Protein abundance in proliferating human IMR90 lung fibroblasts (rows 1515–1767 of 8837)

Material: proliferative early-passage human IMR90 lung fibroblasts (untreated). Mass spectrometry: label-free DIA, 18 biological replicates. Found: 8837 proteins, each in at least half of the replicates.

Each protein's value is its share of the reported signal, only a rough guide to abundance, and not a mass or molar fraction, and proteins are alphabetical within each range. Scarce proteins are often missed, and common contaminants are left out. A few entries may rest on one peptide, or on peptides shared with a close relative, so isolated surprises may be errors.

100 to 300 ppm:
symbol	protein
AP3S1	AP-3 complex subunit sigma-1
ATRN	Attractin
ATXN10	Ataxin-10
CNOT1	CCR4-NOT transcription complex subunit 1
CNP	2',3'-cyclic-nucleotide 3'-phosphodiesterase
CPOX	Oxygen-dependent coproporphyrinogen-III oxidase, mitochondrial
GABARAPL2	Gamma-aminobutyric acid receptor-associated protein-like 2
GPD2	Glycerol-3-phosphate dehydrogenase, mitochondrial
HDAC6	Protein deacetylase HDAC6
ITGA6	Integrin alpha-6
KLC2	Kinesin light chain 2
LAPTM4A	Lysosomal-associated transmembrane protein 4A
MAP2K3	Dual specificity mitogen-activated protein kinase kinase 3
MZT2B	Mitotic-spindle organizing protein 2B
PGM2	Phosphopentomutase
PRCP	Lysosomal Pro-X carboxypeptidase
RFC4	Replication factor C subunit 4
RPA1	Replication protein A 70 kDa DNA-binding subunit
SEC62	Translocation protein SEC62
SMC1A	Structural maintenance of chromosomes protein 1A
SNX1	Sorting nexin-1
SNX9	Sorting nexin-9
STRN4	Striatin-4
STX12	Syntaxin-12

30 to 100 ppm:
gene	description
ACAD9	Complex I assembly factor ACAD9, mitochondrial
ACBD3	Golgi resident protein GCP60
ACIN1	Apoptotic chromatin condensation inducer in the nucleus
ADD1	Alpha-adducin
AHCTF1	Protein ELYS
AKR7A2	Aflatoxin B1 aldehyde reductase member 2
ARGLU1	Arginine and glutamate-rich protein 1
ARHGAP17	Rho GTPase-activating protein 17
ARL2	ADP-ribosylation factor-like protein 2
ARMT1	Damage-control phosphatase ARMT1
ATP1B1	Sodium/potassium-transporting ATPase subunit beta-1
ATP6V1C1	V-type proton ATPase subunit C 1
ATP6V1G1	V-type proton ATPase subunit G 1
ATXN2L	Ataxin-2-like protein
B4GALT5	Beta-1,4-galactosyltransferase 5
BOLA2B	
BPNT2	Golgi-resident adenosine 3',5'-bisphosphate 3'-phosphatase
BROX	BRO1 domain-containing protein BROX
C8orf33	UPF0488 protein C8orf33
CAP2	Adenylyl cyclase-associated protein 2
CASP4	Caspase-4
CAST	Calpastatin
CBX1	Chromobox protein homolog 1
CCDC124	Coiled-coil domain-containing protein 124
CD99	CD99 antigen
CDIPT	CDP-diacylglycerol--inositol 3-phosphatidyltransferase
CHMP1A	Charged multivesicular body protein 1a
CISD2	CDGSH iron-sulfur domain-containing protein 2
CLINT1	Clathrin interactor 1
CNN1	Calponin-1
CNTNAP1	Contactin-associated protein 1
COG2	Conserved oligomeric Golgi complex subunit 2
COMMD4	COMM domain-containing protein 4
COPS7A	COP9 signalosome complex subunit 7a
COPS8	COP9 signalosome complex subunit 8
CPD	Carboxypeptidase D
CPSF7	Cleavage and polyadenylation specificity factor subunit 7
CSK	Tyrosine-protein kinase CSK
CTNNBL1	Beta-catenin-like protein 1
CUL2	Cullin-2
CYB5R1	NADH-cytochrome b5 reductase 1
CYC1	Cytochrome c1, heme protein, mitochondrial
DCK	Deoxycytidine kinase
DDX18	ATP-dependent RNA helicase DDX18
DDX42	ATP-dependent RNA helicase DDX42
DDX50	ATP-dependent RNA helicase DDX50
DERL1	Derlin-1
DHRS7	Dehydrogenase/reductase SDR family member 7
DIAPH1	Protein diaphanous homolog 1
DIAPH2	Protein diaphanous homolog 2
DIDO1	Death-inducer obliterator 1
DNAJC10	DnaJ homolog subfamily C member 10
DPP8	Dipeptidyl peptidase 8
DUSP3	Dual specificity protein phosphatase 3
DYNLL2	Dynein light chain 2, cytoplasmic
EBP	3-beta-hydroxysteroid-Delta(8),Delta(7)-isomerase
EDF1	Endothelial differentiation-related factor 1
EIF2B1	Translation initiation factor eIF2B subunit alpha
EMC3	ER membrane protein complex subunit 3
EMG1	Ribosomal RNA small subunit methyltransferase NEP1
EMP3	Epithelial membrane protein 3
ENO2	Gamma-enolase
EPB41L2	Band 4.1-like protein 2
ERBIN	Erbin
ERGIC2	Endoplasmic reticulum-Golgi intermediate compartment protein 2
EXTL2	Exostosin-like 2
FADS2	Acyl-CoA 6-desaturase
FAH	Fumarylacetoacetase
FAM50A	Protein FAM50A
FAM91A1	Protein FAM91A1
FAM98B	Protein FAM98B
FBLIM1	Filamin-binding LIM protein 1
FBLN1	Fibulin-1
FIS1	Mitochondrial fission 1 protein
FKBP2	Peptidyl-prolyl cis-trans isomerase FKBP2
FKBP7	Peptidyl-prolyl cis-trans isomerase FKBP7
FKBP8	Peptidyl-prolyl cis-trans isomerase FKBP8
FLOT2	Flotillin-2
FMNL3	Formin-like protein 3
FTSJ3	pre-rRNA 2'-O-ribose RNA methyltransferase FTSJ3
GBA1	Lysosomal acid glucosylceramidase
GCLM	Glutamate--cysteine ligase regulatory subunit
GLRX	Glutaredoxin-1
GOLGA2	Golgin subfamily A member 2
GPAA1	GPI-anchor transamidase component GPAA1
GSPT2	Eukaryotic peptide chain release factor GTP-binding subunit ERF3B
GSTM2	Glutathione S-transferase Mu 2
GSTM3	Glutathione S-transferase Mu 3
HAT1	Histone acetyltransferase type B catalytic subunit
HCFC1	Host cell factor 1
HDAC2	Histone deacetylase 2
HDGFL2	Hepatoma-derived growth factor-related protein 2
HEBP1	Heme-binding protein 1
HGFAC	Hepatocyte growth factor activator serine protease
HIBADH	3-hydroxyisobutyrate dehydrogenase, mitochondrial
HSP90AA5P	Putative heat shock protein HSP 90-alpha A5
HSPG2	Basement membrane-specific heparan sulfate proteoglycan core protein
IMP3	U3 small nucleolar ribonucleoprotein protein IMP3
IMPA1	Inositol monophosphatase 1
KIF7	Kinesin-like protein KIF7
KTN1	Kinectin
LACTB	Serine beta-lactamase-like protein LACTB, mitochondrial
LAMB1	Laminin subunit beta-1
LARP7	La-related protein 7
LAS1L	Ribosomal biogenesis protein LAS1L
LETM1	Mitochondrial proton/calcium exchanger protein
LMF2	Lipase maturation factor 2
LOXL2	Lysyl oxidase homolog 2
LRP10	Low-density lipoprotein receptor-related protein 10
MACF1	
MAD2L1	Mitotic spindle assembly checkpoint protein MAD2A
MAN2A1	Alpha-mannosidase 2
MARCKSL1	MARCKS-related protein
ME2	NAD-dependent malic enzyme, mitochondrial
MEMO1	Protein MEMO1
METAP1	Methionine aminopeptidase 1
MFAP1	Microfibrillar-associated protein 1
MICAL1	[F-actin]-monooxygenase MICAL1
MMS19	MMS19 nucleotide excision repair protein homolog
MPST	3-mercaptopyruvate sulfurtransferase
MRC2	C-type mannose receptor 2
MRPL19	Large ribosomal subunit protein bL19m
MRPL23	Large ribosomal subunit protein uL23m
MRPS33	Small ribosomal subunit protein mS33
MTMR11	Myotubularin-related protein 11
MVD	Diphosphomevalonate decarboxylase
NAXE	NAD(P)H-hydrate epimerase
NCLN	BOS complex subunit NCLN
NDRG3	Protein NDRG3
NDUFA4	Cytochrome c oxidase subunit NDUFA4
NDUFA9	NADH dehydrogenase [ubiquinone] 1 alpha subcomplex subunit 9, mitochondrial
NDUFB11	NADH dehydrogenase [ubiquinone] 1 beta subcomplex subunit 11, mitochondrial
NDUFB4	NADH dehydrogenase [ubiquinone] 1 beta subcomplex subunit 4
NDUFV1	NADH dehydrogenase [ubiquinone] flavoprotein 1, mitochondrial
NDUFV3	NADH dehydrogenase [ubiquinone] flavoprotein 3, mitochondrial
NEK7	Serine/threonine-protein kinase Nek7
NEXN	Nexilin
NHP2	H/ACA ribonucleoprotein complex subunit 2
NIPSNAP1	Protein NipSnap homolog 1
NOP2	28S rRNA (cytosine(4447)-C(5))-methyltransferase
NPR2	Atrial natriuretic peptide receptor 2
NT5DC2	5'-nucleotidase domain-containing protein 2
NUMA1	Nuclear mitotic apparatus protein 1
NUP155	Nuclear pore complex protein Nup155
NUP205	Nuclear pore complex protein Nup205
NUP214	Nuclear pore complex protein Nup214
OGDH	2-oxoglutarate dehydrogenase complex component E1
OSBPL8	Oxysterol-binding protein-related protein 8
OSBPL9	Oxysterol-binding protein-related protein 9
PAIP1	Polyadenylate-binding protein-interacting protein 1
PCNP	PEST proteolytic signal-containing nuclear protein
PCYOX1	Prenylcysteine oxidase 1
PDCD10	Programmed cell death protein 10
PDXDC1	Pyridoxal-dependent decarboxylase domain-containing protein 1
PGK2	Phosphoglycerate kinase 2
PLXNB2	Plexin-B2
PMPCB	Mitochondrial-processing peptidase subunit beta
PODXL	Podocalyxin
POGLUT3	Protein O-glucosyltransferase 3
POLR1A	DNA-directed RNA polymerase I subunit RPA1
PON2	Serum paraoxonase/arylesterase 2
PPID	Peptidyl-prolyl cis-trans isomerase D
PPP1R18	Phostensin
PPP2R5E	Serine/threonine-protein phosphatase 2A 56 kDa regulatory subunit epsilon isoform
PPP6C	Serine/threonine-protein phosphatase 6 catalytic subunit
PRKAA1	5'-AMP-activated protein kinase catalytic subunit alpha-1
PRKD2	Serine/threonine-protein kinase D2
PRKRA	Interferon-inducible double-stranded RNA-dependent protein kinase activator A
PSMF1	Proteasome inhibitor PI31 subunit
PTPN12	Tyrosine-protein phosphatase non-receptor type 12
PXDN	Peroxidasin homolog
QKI	KH domain-containing RNA-binding protein QKI
RAB3GAP2	Rab3 GTPase-activating protein non-catalytic subunit
RAD23A	UV excision repair protein RAD23 homolog A
RB1	Retinoblastoma-associated protein
RBM12	RNA-binding protein 12
RBM25	RNA-binding protein 25
RCC2	Protein RCC2
RCN2	Reticulocalbin-2
RDH11	Retinol dehydrogenase 11
RFC2	Replication factor C subunit 2
RFTN1	Raftlin
RGS10	Regulator of G-protein signaling 10
RHOG	Rho-related GTP-binding protein RhoG
RNPS1	RNA-binding protein with serine-rich domain 1
RTF1	RNA polymerase-associated protein RTF1 homolog
SAR1B	Small COPII coat GTPase SAR1B
SBF1	Myotubularin-related protein 5
SCAF11	Protein SCAF11
SCFD2	Sec1 family domain-containing protein 2
SDF2	Stromal cell-derived factor 2
SDHB	Succinate dehydrogenase [ubiquinone] iron-sulfur subunit, mitochondrial
SEPHS1	Selenide, water dikinase 1
SERPINB2	Plasminogen activator inhibitor 2
SF3A2	Splicing factor 3A subunit 2
SFXN3	Sideroflexin-3
SGTA	Small glutamine-rich tetratricopeptide repeat-containing protein alpha
SH3GLB1	Endophilin-B1
SH3KBP1	SH3 domain-containing kinase-binding protein 1
SHC1	SHC-transforming protein 1
SLC30A7	Zinc transporter 7
SMC2	Structural maintenance of chromosomes protein 2
SMC3	Structural maintenance of chromosomes protein 3
SNX6	Sorting nexin-6
SRP19	Signal recognition particle 19 kDa protein
SRSF11	Serine/arginine-rich splicing factor 11
STAT3	Signal transducer and activator of transcription 3
STAU1	Double-stranded RNA-binding protein Staufen homolog 1
STX4	Syntaxin-4
TAF15	TATA-binding protein-associated factor 2N
TMEM106B	Transmembrane protein 106B
TMEM14C	Transmembrane protein 14C
TNFRSF1A	Tumor necrosis factor receptor superfamily member 1A
TNS1	Tensin-1
TOLLIP	Toll-interacting protein
TOMM22	Mitochondrial import receptor subunit TOM22 homolog
TRIP13	Pachytene checkpoint protein 2 homolog
TRMT112	Multifunctional methyltransferase subunit TRM112-like protein
TTLL12	Tubulin--tyrosine ligase-like protein 12
TXLNA	Alpha-taxilin
TYMS	Thymidylate synthase
UBA3	NEDD8-activating enzyme E1 catalytic subunit
UBE3C	Ubiquitin-protein ligase E3C
UBXN1	UBX domain-containing protein 1
WDR82	WD repeat-containing protein 82
WIZ	Protein Wiz
WLS	Protein wntless homolog
XPO7	Exportin-7
XRN2	5'-3' exoribonuclease 2